# PPT1 Palmitoyl-protein thioesterase 1 in Macaca fascicularis

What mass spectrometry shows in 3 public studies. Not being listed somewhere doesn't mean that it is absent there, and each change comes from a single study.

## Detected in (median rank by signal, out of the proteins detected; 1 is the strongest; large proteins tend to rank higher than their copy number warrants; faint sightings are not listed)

cerebral cortex	no. 1400 of 5300 (1 study)
spinal cord	no. 1400 of 5200 (1 study)
liver	no. 3000 of 4300 (1 study)

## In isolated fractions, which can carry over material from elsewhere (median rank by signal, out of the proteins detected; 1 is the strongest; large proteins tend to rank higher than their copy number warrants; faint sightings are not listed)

cerebral cortex, synaptosomes	no. 550 of 7900 (1 study)